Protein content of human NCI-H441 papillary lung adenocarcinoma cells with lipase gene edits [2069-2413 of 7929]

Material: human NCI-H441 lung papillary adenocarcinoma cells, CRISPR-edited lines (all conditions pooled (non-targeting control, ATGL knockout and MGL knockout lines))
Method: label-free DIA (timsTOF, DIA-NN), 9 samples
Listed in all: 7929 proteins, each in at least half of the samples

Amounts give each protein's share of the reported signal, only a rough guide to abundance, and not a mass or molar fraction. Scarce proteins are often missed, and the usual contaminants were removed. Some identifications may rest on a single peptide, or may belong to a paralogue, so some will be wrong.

Rho guanine nucleotide exchange factor 1 (ARHGEF1) [Q92888]: 79 ppm; Metaxin-2 (MTX2) [O75431]: 79 ppm; Importin subunit alpha-3 (KPNA4) [O00629]: 79 ppm; Dipeptidyl peptidase 9 (DPP9) [Q86TI2]: 79 ppm; RNA-binding protein 27 (RBM27) [Q9P2N5]: 79 ppm; Protein FAM98B (FAM98B) [Q52LJ0]: 78 ppm; Cullin-1 (CUL1) [Q13616]: 78 ppm; Protein kish-A (TMEM167A) [Q8TBQ9]: 78 ppm; Nuclear pore complex protein Nup107 (NUP107) [P57740]: 78 ppm; Superkiller complex protein 3 (SKIC3) [Q6PGP7]: 78 ppm; Charged multivesicular body protein 3 (CHMP3) [Q9Y3E7]: 78 ppm; Endoplasmic reticulum lectin 1 (ERLEC1) [Q96DZ1]: 78 ppm.
Kinesin-like protein KIF2A (KIF2A) [O00139]: 78 ppm; Nardilysin (NRDC) [O43847]: 78 ppm; Polyhomeotic-like protein 2 (PHC2) [Q8IXK0]: 78 ppm; Hepatoma-derived growth factor-related protein 2 (HDGFL2) [Q7Z4V5]: 78 ppm; Phosphatidylserine synthase 1 (PTDSS1) [P48651]: 78 ppm; Integrin alpha-V (ITGAV) [P06756]: 78 ppm; Ribose-phosphate pyrophosphokinase 2 (PRPS2) [P11908]: 78 ppm; cAMP-dependent protein kinase type I-alpha regulatory subunit (PRKAR1A) [P10644]: 78 ppm; ADP-ribosylation factor-like protein 6-interacting protein 1 (ARL6IP1) [Q15041]: 78 ppm; ATP synthase F(0) complex subunit j, mitochondrial (ATP5MJ) [P56378]: 78 ppm; Ras-related protein Rab-21 (RAB21) [Q9UL25]: 78 ppm; sn-1-specific diacylglycerol lipase ABHD11 (ABHD11) [Q8NFV4]: 78 ppm.
NADH dehydrogenase [ubiquinone] 1 beta subcomplex subunit 9 (NDUFB9) [Q9Y6M9]: 78 ppm; Endothelial differentiation-related factor 1 (EDF1) [O60869]: 77 ppm; Partitioning defective 6 homolog beta (PARD6B) [Q9BYG5]: 77 ppm; Melanophilin (MLPH) [Q9BV36]: 77 ppm; Tyrosine-protein phosphatase non-receptor type 1 (PTPN1) [P18031]: 77 ppm; Targeting protein for Xklp2 (TPX2) [Q9ULW0]: 77 ppm; NIF3-like protein 1 (NIF3L1) [Q9GZT8]: 77 ppm; Large ribosomal subunit protein mL43 (MRPL43) [Q8N983]: 77 ppm; DNA ligase 3 (LIG3) [P49916]: 77 ppm; Kinesin light chain 2 (KLC2) [Q9H0B6]: 77 ppm; E3 ubiquitin-protein ligase BRE1A (RNF20) [Q5VTR2]: 77 ppm; Syntaxin-7 (STX7) [O15400]: 77 ppm.
N-terminal Xaa-Pro-Lys N-methyltransferase 1 (NTMT1) [Q9BV86]: 77 ppm; Thymocyte nuclear protein 1 (THYN1) [Q9P016]: 77 ppm; A-kinase anchor protein 1, mitochondrial (AKAP1) [Q92667]: 77 ppm; Integrin beta-2 (ITGB2) [P05107]: 77 ppm; U5 small nuclear ribonucleoprotein 40 kDa protein (SNRNP40) [Q96DI7]: 77 ppm; DnaJ homolog subfamily C member 9 (DNAJC9) [Q8WXX5]: 77 ppm; MTOR-associated protein MEAK7 (MEAK7) [Q6P9B6]: 76 ppm; Cold-inducible RNA-binding protein (CIRBP) [Q14011]: 76 ppm; Dual specificity mitogen-activated protein kinase kinase 4 (MAP2K4) [P45985]: 76 ppm; Phosphatidylinositol 3,4,5-trisphosphate 5-phosphatase 2 (INPPL1) [O15357]: 76 ppm; Porphobilinogen deaminase (HMBS) [P08397]: 76 ppm; Queuosine 5'-phosphate N-glycosylase/hydrolase (QNG1) [Q5T6V5]: 76 ppm.
Methylthioribose-1-phosphate isomerase (MRI1) [Q9BV20]: 76 ppm; Phosphomevalonate kinase (PMVK) [Q15126]: 76 ppm; Glutamine synthetase (GLUL) [P15104]: 76 ppm; Calcium homeostasis endoplasmic reticulum protein (CHERP) [Q8IWX8]: 76 ppm; RNA-binding protein NOB1 (NOB1) [Q9ULX3]: 76 ppm; Sterile alpha motif domain-containing protein 9 (SAMD9) [Q5K651]: 76 ppm; Rap1 GTPase-GDP dissociation stimulator 1 (RAP1GDS1) [P52306]: 76 ppm; Sterol O-acyltransferase 1 (SOAT1) [P35610]: 76 ppm; 45 kDa calcium-binding protein (SDF4) [Q9BRK5]: 75 ppm; Myotubularin-related protein 5 (SBF1) [O95248]: 75 ppm; Midkine (MDK) [P21741]: 75 ppm; Ribonuclease P protein subunit p20 (POP7) [O75817]: 75 ppm.
Ras-related protein Rab-5A (RAB5A) [P20339]: 75 ppm; Coiled-coil and C2 domain-containing protein 1A (CC2D1A) [Q6P1N0]: 75 ppm; NADH dehydrogenase [ubiquinone] 1 beta subcomplex subunit 8, mitochondrial (NDUFB8) [O95169]: 75 ppm; Telomere-associated protein RIF1 (RIF1) [Q5UIP0]: 75 ppm; Histone deacetylase 2 (HDAC2) [Q92769]: 75 ppm; Kanadaptin (SLC4A1AP) [Q9BWU0]: 75 ppm; Tripeptidyl-peptidase 2 (TPP2) [P29144]: 75 ppm; 60S ribosomal export protein NMD3 (NMD3) [Q96D46]: 75 ppm; Serine/threonine-protein phosphatase 4 regulatory subunit 3A (PPP4R3A) [Q6IN85]: 75 ppm; Cofilin-2 (CFL2) [Q9Y281]: 75 ppm; Gamma-enolase (ENO2) [P09104]: 75 ppm; Thiosulfate:glutathione sulfurtransferase (TSTD1) [Q8NFU3]: 75 ppm.
Rho-related GTP-binding protein RhoF (RHOF) [Q9HBH0]: 75 ppm; RNA-binding protein 42 (RBM42) [Q9BTD8]: 75 ppm; ADP-ribosylation factor-like protein 1 (ARL1) [P40616]: 74 ppm; BTB/POZ domain-containing protein KCTD12 (KCTD12) [Q96CX2]: 74 ppm; 3-keto-steroid reductase/17-beta-hydroxysteroid dehydrogenase 7 (HSD17B7) [P56937]: 74 ppm; GPI-anchor transamidase component PIGT (PIGT) [Q969N2]: 74 ppm; Hsp70-binding protein 1 (HSPBP1) [Q9NZL4]: 74 ppm; Thiopurine S-methyltransferase (TPMT) [P51580]: 74 ppm; Epidermal growth factor receptor (EGFR) [P00533]: 74 ppm; Calcium/calmodulin-dependent protein kinase type II subunit gamma (CAMK2G) [Q13555]: 74 ppm; Phosphorylase b kinase regulatory subunit beta (PHKB) [Q93100]: 74 ppm; Chromodomain-helicase-DNA-binding protein 2 (CHD2) [O14647]: 74 ppm.
Disks large homolog 1 (DLG1) [Q12959]: 74 ppm; GTP-binding protein 1 (GTPBP1) [O00178]: 74 ppm; Ras-related protein Rab-38 (RAB38) [P57729]: 74 ppm; Serine/threonine-protein kinase WNK1 (WNK1) [Q9H4A3]: 74 ppm; Disks large homolog 3 (DLG3) [Q92796]: 74 ppm; Myosin-10 (MYH10) [P35580]: 74 ppm; Nuclear cap-binding protein subunit 1 (NCBP1) [Q09161]: 74 ppm; Plasma membrane calcium-transporting ATPase 1 (ATP2B1) [P20020]: 74 ppm; Actin-histidine N-methyltransferase (SETD3) [Q86TU7]: 74 ppm; NADH dehydrogenase [ubiquinone] 1 alpha subcomplex subunit 11 (NDUFA11) [Q86Y39]: 74 ppm; Negative elongation factor C/D (NELFCD) [Q8IXH7]: 74 ppm; Active breakpoint cluster region-related protein (ABR) [Q12979]: 74 ppm.
Erbin (ERBIN) [Q96RT1]: 74 ppm; Integrin-linked kinase-associated serine/threonine phosphatase 2C (ILKAP) [Q9H0C8]: 74 ppm; Amine oxidase [flavin-containing] A (MAOA) [P21397]: 74 ppm; Decreased expression in renal and prostate cancer protein (DERPC) [P0CG12]: 74 ppm; Ribosome biogenesis protein WDR12 (WDR12) [Q9GZL7]: 74 ppm; TSC22 domain family protein 1 (TSC22D1) [Q15714]: 73 ppm; Acetoacetyl-CoA synthetase (AACS) [Q86V21]: 73 ppm; Receptor-type tyrosine-protein phosphatase F (PTPRF) [P10586]: 73 ppm; Mitochondrial import inner membrane translocase subunit Tim23 (TIMM23) [O14925]: 73 ppm; Small ribosomal subunit protein bS6m (MRPS6) [P82932]: 73 ppm; Golgin subfamily A member 7 (GOLGA7) [Q7Z5G4]: 73 ppm; Matrix metalloproteinase-14 (MMP14) [P50281]: 73 ppm.
Propionyl-CoA carboxylase beta chain, mitochondrial (PCCB) [P05166]: 73 ppm; CCR4-NOT transcription complex subunit 6-like (CNOT6L) [Q96LI5]: 73 ppm; 14 kDa phosphohistidine phosphatase (PHPT1) [Q9NRX4]: 73 ppm; Ribosomal protein S6 kinase alpha-4 (RPS6KA4) [O75676]: 73 ppm; Mitogen-activated protein kinase kinase kinase kinase 4 (MAP4K4) [O95819]: 73 ppm; Dynein axonemal assembly factor 5 (DNAAF5) [Q86Y56]: 73 ppm; BOS complex subunit NCLN (NCLN) [Q969V3]: 73 ppm; Zinc finger CCCH domain-containing protein 15 (ZC3H15) [Q8WU90]: 73 ppm; Inhibitor of nuclear factor kappa-B kinase-interacting protein (IKBIP) [Q70UQ0]: 73 ppm; Large ribosomal subunit protein mL38 (MRPL38) [Q96DV4]: 73 ppm; Glutaryl-CoA dehydrogenase, mitochondrial (GCDH) [Q92947]: 73 ppm; CUB domain-containing protein 1 (CDCP1) [Q9H5V8]: 73 ppm.
Protein YIPF5 (YIPF5) [Q969M3]: 73 ppm; Nuclear pore complex protein Nup88 (NUP88) [Q99567]: 73 ppm; Dolichyl-phosphate beta-glucosyltransferase (ALG5) [Q9Y673]: 73 ppm; Large ribosomal subunit protein mL62 (MRPL58) [Q14197]: 73 ppm; Receptor expression-enhancing protein 6 (REEP6) [Q96HR9]: 72 ppm; rRNA methyltransferase 3, mitochondrial (MRM3) [Q9HC36]: 72 ppm; Zinc finger protein ubi-d4 (DPF2) [Q92785]: 72 ppm; DNA-directed RNA polymerases I and III subunit RPAC2 (POLR1D) [P0DPB6]: 72 ppm; ATP-dependent RNA helicase DDX50 (DDX50) [Q9BQ39]: 72 ppm; Tyrosine-protein phosphatase non-receptor type 6 (PTPN6) [P29350]: 72 ppm; Reticulophagy regulator 3 (RETREG3) [Q86VR2]: 72 ppm; Ras-associated and pleckstrin homology domains-containing protein 1 (RAPH1) [Q70E73]: 72 ppm.
KRR1 small subunit processome component homolog (KRR1) [Q13601]: 72 ppm; Ribosomal RNA processing protein 1 homolog B (RRP1B) [Q14684]: 72 ppm; RNA-binding motif, single-stranded-interacting protein 2 (RBMS2) [Q15434]: 72 ppm; Probable ATP-dependent RNA helicase DDX56 (DDX56) [Q9NY93]: 72 ppm; ARF GTPase-activating protein GIT1 (GIT1) [Q9Y2X7]: 72 ppm; Alkaline phosphatase, placental type (ALPP/ALPG) [P05187]: 72 ppm; Scaffold protein ILK (ILK) [Q13418]: 72 ppm; Heterogeneous nuclear ribonucleoprotein L-like (HNRNPLL) [Q8WVV9]: 72 ppm; Nucleolar complex protein 4 homolog (NOC4L) [Q9BVI4]: 72 ppm; Condensin complex subunit 3 (NCAPG) [Q9BPX3]: 72 ppm; Signal-induced proliferation-associated 1-like protein 3 (SIPA1L3) [O60292]: 72 ppm; Peroxisomal membrane protein PEX14 (PEX14) [O75381]: 72 ppm.
BAR/IMD domain-containing adapter protein 2 (BAIAP2) [Q9UQB8]: 72 ppm; Protein transport protein Sec24A (SEC24A) [O95486]: 72 ppm; 17S U2 SnRNP complex component HTATSF1 (HTATSF1) [O43719]: 72 ppm; Pyridoxine-5'-phosphate oxidase (PNPO) [Q9NVS9]: 72 ppm; Glutamate-rich WD repeat-containing protein 1 (GRWD1) [Q9BQ67]: 72 ppm; Conserved oligomeric Golgi complex subunit 7 (COG7) [P83436]: 72 ppm; Inactive C-alpha-formylglycine-generating enzyme 2 (SUMF2) [Q8NBJ7]: 72 ppm; NSFL1 cofactor p47 (NSFL1C) [Q9UNZ2]: 71 ppm; Torsin-1A-interacting protein 2 (TOR1AIP2) [Q8NFQ8]: 71 ppm; Protein C10 (C12orf57) [Q99622]: 71 ppm; 2-hydroxyacyl-CoA lyase 2 (ILVBL) [A1L0T0]: 71 ppm; Large subunit GTPase 1 homolog (LSG1) [Q9H089]: 71 ppm.
Protein disulfide-isomerase A5 (PDIA5) [Q14554]: 71 ppm; Histone-lysine N-methyltransferase SETD7 (SETD7) [Q8WTS6]: 71 ppm; Ras-related protein Rap-2c (RAP2C) [Q9Y3L5]: 71 ppm; Protein MON2 homolog (MON2) [Q7Z3U7]: 71 ppm; Methylated-DNA--protein-cysteine methyltransferase (MGMT) [P16455]: 71 ppm; Splicing factor 3B subunit 4 (SF3B4) [Q15427]: 71 ppm; Large ribosomal subunit protein bL34m (MRPL34) [Q9BQ48]: 71 ppm; Ubiquitin-protein ligase E3A (UBE3A) [Q05086]: 71 ppm; Midasin (MDN1) [Q9NU22]: 71 ppm; Mucin-20 (MUC20) [Q8N307]: 71 ppm; Dihydropyrimidine dehydrogenase [NADP(+)] (DPYD) [Q12882]: 71 ppm; tRNA (guanine(37)-N(1))-methyltransferase (TRMT5) [Q32P41]: 71 ppm.
Protein UXT (UXT) [Q9UBK9]: 71 ppm; Trophoblast glycoprotein (TPBG) [Q13641]: 71 ppm; Protein farnesyltransferase/geranylgeranyltransferase type-1 subunit alpha (FNTA) [P49354]: 71 ppm; Caspase-7 (CASP7) [P55210]: 71 ppm; Ras-related protein Rab-43 (RAB43) [Q86YS6]: 71 ppm; Serine/threonine-protein phosphatase 6 regulatory subunit 3 (PPP6R3) [Q5H9R7]: 71 ppm; Large ribosomal subunit protein uL4m (MRPL4) [Q9BYD3]: 71 ppm; Caveolae-associated protein 2 (CAVIN2) [O95810]: 71 ppm; Protein THEM6 (THEM6) [Q8WUY1]: 71 ppm; CAP-Gly domain-containing linker protein 1 (CLIP1) [P30622]: 71 ppm; Ubiquitin/ISG15-conjugating enzyme E2 L6 (UBE2L6) [O14933]: 71 ppm; Small ribosomal subunit protein mS33 (MRPS33) [Q9Y291]: 70 ppm.
Proto-oncogene tyrosine-protein kinase Src (SRC) [P12931]: 70 ppm; Reticulon-3 (RTN3) [O95197]: 70 ppm; tRNA N6-adenosine threonylcarbamoyltransferase (OSGEP) [Q9NPF4]: 70 ppm; Discoidin, CUB and LCCL domain-containing protein 2 (DCBLD2) [Q96PD2]: 70 ppm; C-Jun-amino-terminal kinase-interacting protein 4 (SPAG9) [O60271]: 70 ppm; Testis-expressed protein 264 (TEX264) [Q9Y6I9]: 70 ppm; Malonyl-CoA-acyl carrier protein transacylase, mitochondrial (MCAT) [Q8IVS2]: 70 ppm; ATP-dependent RNA helicase DDX54 (DDX54) [Q8TDD1]: 70 ppm; Cyclin-G-associated kinase (GAK) [O14976]: 70 ppm; Secernin-1 (SCRN1) [Q12765]: 70 ppm; Sorting nexin-3 (SNX3) [O60493]: 70 ppm; Thimet oligopeptidase (THOP1) [P52888]: 70 ppm.
Copine-2 (CPNE2) [Q96FN4]: 70 ppm; 1-phosphatidylinositol 4,5-bisphosphate phosphodiesterase beta-3 (PLCB3) [Q01970]: 70 ppm; BRI3-binding protein (BRI3BP) [Q8WY22]: 70 ppm; Caveolae-associated protein 1 (CAVIN1) [Q6NZI2]: 70 ppm; Steryl-sulfatase (STS) [P08842]: 69 ppm; Lysine-specific histone demethylase 1A (KDM1A) [O60341]: 69 ppm; TOM1-like protein 1 (TOM1L1) [O75674]: 69 ppm; Polypeptide N-acetylgalactosaminyltransferase 3 (GALNT3) [Q14435]: 69 ppm; Cation-dependent mannose-6-phosphate receptor (M6PR) [P20645]: 69 ppm; Protein furry homolog-like (FRYL) [O94915]: 69 ppm; WD40 repeat-containing protein SMU1 (SMU1) [Q2TAY7]: 69 ppm; Tumor necrosis factor receptor type 1-associated DEATH domain protein (TRADD) [Q15628]: 69 ppm.
HIRA-interacting protein 3 (HIRIP3) [Q9BW71]: 69 ppm; Epidermal growth factor receptor substrate 15 (EPS15) [P42566]: 69 ppm; Alpha-N-acetylgalactosaminidase (NAGA) [P17050]: 69 ppm; Eukaryotic translation initiation factor 2D (EIF2D) [P41214]: 69 ppm; KH domain-containing RNA-binding protein QKI (QKI) [Q96PU8]: 69 ppm; Stimulator of interferon genes protein (STING1) [Q86WV6]: 69 ppm; Long-chain fatty acid transport protein 4 (SLC27A4) [Q6P1M0]: 69 ppm; N-alpha-acetyltransferase 10 (NAA10) [P41227]: 69 ppm; RNA polymerase II subunit A C-terminal domain phosphatase SSU72 (SSU72) [Q9NP77]: 69 ppm; Double-stranded RNA-binding protein Staufen homolog 2 (STAU2) [Q9NUL3]: 69 ppm; Mitogen-activated protein kinase 14 (MAPK14) [Q16539]: 69 ppm; Tubulin-specific chaperone E (TBCE) [Q15813]: 69 ppm.
Striatin-3 (STRN3) [Q13033]: 69 ppm; MKI67 FHA domain-interacting nucleolar phosphoprotein (NIFK) [Q9BYG3]: 69 ppm; Histone RNA hairpin-binding protein (SLBP) [Q14493]: 69 ppm; Disintegrin and metalloproteinase domain-containing protein 17 (ADAM17) [P78536]: 69 ppm; Acid sphingomyelinase-like phosphodiesterase 3b (SMPDL3B) [Q92485]: 69 ppm; Peptidyl-prolyl cis-trans isomerase FKBP5 (FKBP5) [Q13451]: 69 ppm; WASH complex subunit 5 (WASHC5) [Q12768]: 69 ppm; Unconventional myosin-Vc (MYO5C) [Q9NQX4]: 69 ppm; AP-3 complex subunit sigma-1 (AP3S1) [Q92572]: 69 ppm; Phosphoserine phosphatase (PSPH) [P78330]: 68 ppm; Ubiquitin-conjugating enzyme E2 D1 (UBE2D1/UBE2D4) [P51668]: 68 ppm; Golgi phosphoprotein 3-like (GOLPH3L) [Q9H4A5]: 68 ppm.
Signal transducer and activator of transcription 6 (STAT6) [P42226]: 68 ppm; Cytochrome b5 type B (CYB5B) [O43169]: 68 ppm; Poly(A) polymerase alpha (PAPOLA) [P51003]: 68 ppm; MOB-like protein phocein (MOB4) [Q9Y3A3]: 68 ppm; Protein numb homolog (NUMB) [P49757]: 68 ppm; Paxillin (PXN) [P49023]: 68 ppm; Inositol polyphosphate 4-phosphatase type II (INPP4B) [O15327]: 68 ppm; DNA polymerase epsilon subunit 3 (POLE3) [Q9NRF9]: 68 ppm; SEC23-interacting protein (SEC23IP) [Q9Y6Y8]: 68 ppm; Ubiquitin carboxyl-terminal hydrolase 47 (USP47) [Q96K76]: 68 ppm; U3 small nucleolar RNA-associated protein 4 homolog (UTP4) [Q969X6]: 68 ppm; Ribosomal protein S6 kinase beta-2 (RPS6KB2) [Q9UBS0]: 68 ppm.
Peptidyl-prolyl cis-trans isomerase G (PPIG) [Q13427]: 68 ppm; Cullin-4B (CUL4B) [Q13620]: 68 ppm; Alpha-ketoglutarate dehydrogenase component 4 (KGD4) [P82909]: 68 ppm; Transcription factor JunB (JUNB) [P17275]: 68 ppm; Phosphorylated adapter RNA export protein (PHAX) [Q9H814]: 68 ppm; DNA polymerase delta subunit 3 (POLD3) [Q15054]: 68 ppm; Egl nine homolog 1 (EGLN1) [Q9GZT9]: 68 ppm; Large ribosomal subunit protein uL29m (MRPL47) [Q9HD33]: 68 ppm; Copper chaperone for superoxide dismutase (CCS) [O14618]: 68 ppm; Inhibitor of nuclear factor kappa-B kinase subunit beta (IKBKB) [O14920]: 67 ppm; Ribosome biogenesis protein NSA2 homolog (NSA2) [O95478]: 67 ppm; Protein Hook homolog 1 (HOOK1) [Q9UJC3]: 67 ppm.
Exocyst complex component 8 (EXOC8) [Q8IYI6]: 67 ppm; RRP15-like protein (RRP15) [Q9Y3B9]: 67 ppm; NF-kappa-B essential modulator (IKBKG) [Q9Y6K9]: 67 ppm; Methylcrotonoyl-CoA carboxylase subunit alpha, mitochondrial (MCCC1) [Q96RQ3]: 67 ppm; Vacuolar protein sorting-associated protein 4A (VPS4A) [Q9UN37]: 67 ppm; Aladin (AAAS) [Q9NRG9]: 67 ppm; Kinesin-like protein KIF22 (KIF22) [Q14807]: 67 ppm; Heme-binding protein 1 (HEBP1) [Q9NRV9]: 67 ppm; Spectrin beta chain, erythrocytic (SPTB) [P11277]: 67 ppm; Basal cell adhesion molecule (BCAM) [P50895]: 67 ppm; Probable ATP-dependent RNA helicase DDX41 (DDX41) [Q9UJV9]: 67 ppm; High mobility group nucleosome-binding domain-containing protein 4 (HMGN4) [O00479]: 67 ppm.
Nuclear pore complex protein Nup160 (NUP160) [Q12769]: 67 ppm; RNA-binding protein 10 (RBM10) [P98175]: 67 ppm; U3 small nucleolar RNA-associated protein 18 homolog (UTP18) [Q9Y5J1]: 67 ppm; Carnitine O-palmitoyltransferase 2, mitochondrial (CPT2) [P23786]: 67 ppm; NADH dehydrogenase [ubiquinone] iron-sulfur protein 8, mitochondrial (NDUFS8) [O00217]: 67 ppm; Brefeldin A-inhibited guanine nucleotide-exchange protein 1 (ARFGEF1) [Q9Y6D6]: 67 ppm; Synapse-associated protein 1 (SYAP1) [Q96A49]: 67 ppm; Vesicle transport protein SEC20 (BNIP1) [Q12981]: 67 ppm; Dimethyladenosine transferase 2, mitochondrial (TFB2M) [Q9H5Q4]: 67 ppm; Acireductone dioxygenase (ADI1) [Q9BV57]: 67 ppm; Huntingtin-interacting protein 1-related protein (HIP1R) [O75146]: 67 ppm; Protein PRRC2C (PRRC2C) [Q9Y520]: 67 ppm.
Borealin (CDCA8) [Q53HL2]: 67 ppm; Acyl-coenzyme A thioesterase 8 (ACOT8) [O14734]: 67 ppm; Notchless protein homolog 1 (NLE1) [Q9NVX2]: 67 ppm; DBIRD complex subunit ZNF326 (ZNF326) [Q5BKZ1]: 67 ppm; Casein kinase II subunit alpha' (CSNK2A2) [P19784]: 67 ppm; Nuclear pore complex protein Nup85 (NUP85) [Q9BW27]: 66 ppm; U6 snRNA-associated Sm-like protein LSm5 (LSM5) [Q9Y4Y9]: 66 ppm; Disintegrin and metalloproteinase domain-containing protein 9 (ADAM9) [Q13443]: 66 ppm; NHS-like protein 3 (NHSL3) [Q9P206]: 66 ppm; SR-related and CTD-associated factor 4 (SCAF4) [O95104]: 66 ppm; Calponin-3 (CNN3) [Q15417]: 66 ppm; Protein enabled homolog (ENAH) [Q8N8S7]: 66 ppm.
Pre-mRNA-splicing factor RBM22 (RBM22) [Q9NW64]: 66 ppm; Chromatin target of PRMT1 protein (CHTOP) [Q9Y3Y2]: 66 ppm; NADH dehydrogenase [ubiquinone] 1 alpha subcomplex subunit 12 (NDUFA12) [Q9UI09]: 66 ppm; Guanine nucleotide-binding protein G(q) subunit alpha (GNAQ) [P50148]: 66 ppm; Supervillin (SVIL) [O95425]: 66 ppm; Vesicle-associated membrane protein 7 (VAMP7) [P51809]: 66 ppm; Zinc finger Ran-binding domain-containing protein 2 (ZRANB2) [O95218]: 66 ppm; V-type proton ATPase subunit C 1 (ATP6V1C1) [P21283]: 66 ppm; Alpha-mannosidase 2 (MAN2A1) [Q16706]: 66 ppm; Nucleolar protein 9 (NOP9) [Q86U38]: 66 ppm; Transmembrane protein 106B (TMEM106B) [Q9NUM4]: 66 ppm; Eukaryotic translation initiation factor 4 gamma 3 (EIF4G3) [O43432]: 66 ppm.
ADP-ribosylhydrolase ARH3 (ADPRS) [Q9NX46]: 66 ppm; UV excision repair protein RAD23 homolog A (RAD23A) [P54725]: 66 ppm; Thiosulfate sulfurtransferase (TST) [Q16762]: 66 ppm; Transmembrane and ubiquitin-like domain-containing protein 1 (TMUB1) [Q9BVT8]: 66 ppm; Pre-rRNA-processing protein TSR1 homolog (TSR1) [Q2NL82]: 66 ppm; N-alpha-acetyltransferase 20 (NAA20) [P61599]: 66 ppm; Cell growth-regulating nucleolar protein (LYAR) [Q9NX58]: 66 ppm; Early endosome antigen 1 (EEA1) [Q15075]: 65 ppm; 7SK snRNA methylphosphate capping enzyme (MEPCE) [Q7L2J0]: 65 ppm; Prenylated Rab acceptor protein 1 (RABAC1) [Q9UI14]: 65 ppm; Prostaglandin reductase 3 (PTGR3) [Q8N4Q0]: 65 ppm; Serine/threonine-protein kinase 10 (STK10) [O94804]: 65 ppm.
Golgi SNAP receptor complex member 1 (GOSR1) [O95249]: 65 ppm; GRB10-interacting GYF protein 2 (GIGYF2) [Q6Y7W6]: 65 ppm; Tetratricopeptide repeat protein 9A (TTC9) [Q92623]: 65 ppm; V-type proton ATPase 116 kDa subunit a 1 (ATP6V0A1) [Q93050]: 65 ppm; Transcription factor BTF3 (BTF3) [P20290]: 65 ppm; Ras-related protein Rab-35 (RAB35) [Q15286]: 65 ppm; Alpha-globin transcription factor CP2 (TFCP2) [Q12800]: 65 ppm; Exocyst complex component 5 (EXOC5) [O00471]: 65 ppm; Guanine nucleotide-binding protein-like 3-like protein (GNL3L) [Q9NVN8]: 65 ppm; Mitochondrial coenzyme A diphosphatase NUDT8 (NUDT8) [Q8WV74]: 65 ppm; Rabankyrin-5 (ANKFY1) [Q9P2R3]: 65 ppm; Disks large-associated protein 5 (DLGAP5) [Q15398]: 65 ppm.
Uracil-DNA glycosylase (UNG) [P13051]: 65 ppm; TGF-beta-activated kinase 1 and MAP3K7-binding protein 1 (TAB1) [Q15750]: 65 ppm; Desmocollin-2 (DSC2) [Q02487]: 65 ppm; Large ribosomal subunit protein mL55 (MRPL55) [Q7Z7F7]: 65 ppm; Small ribosomal subunit protein bS16m (MRPS16) [Q9Y3D3]: 65 ppm; NGFI-A-binding protein 2 (NAB2) [Q15742]: 65 ppm; Protein cholesin (CHLSN) [Q9BRJ6]: 64 ppm; Tubulin-specific chaperone D (TBCD) [Q9BTW9]: 64 ppm; Protein YIPF3 (YIPF3) [Q9GZM5]: 64 ppm; CCAAT/enhancer-binding protein zeta (CEBPZ) [Q03701]: 64 ppm; ATP-dependent DNA helicase Q1 (RECQL) [P46063]: 64 ppm; Protein phosphatase Slingshot homolog 3 (SSH3) [Q8TE77]: 64 ppm.
Splicing factor 45 (RBM17) [Q96I25]: 64 ppm; Lymphokine-activated killer T-cell-originated protein kinase (PBK) [Q96KB5]: 64 ppm; Astrocytic phosphoprotein PEA-15 (PEA15) [Q15121]: 64 ppm; E3 ubiquitin-protein ligase NEDD4-like (NEDD4L) [Q96PU5]: 64 ppm; Cohesin subunit SA-2 (STAG2) [Q8N3U4]: 64 ppm; Intermembrane lipid transfer protein VPS13A (VPS13A) [Q96RL7]: 64 ppm; 5'-nucleotidase domain-containing protein 1 (NT5DC1) [Q5TFE4]: 64 ppm; Peptidyl-prolyl cis-trans isomerase-like 3 (PPIL3) [Q9H2H8]: 64 ppm; Ribosome-recycling factor, mitochondrial (MRRF) [Q96E11]: 64 ppm.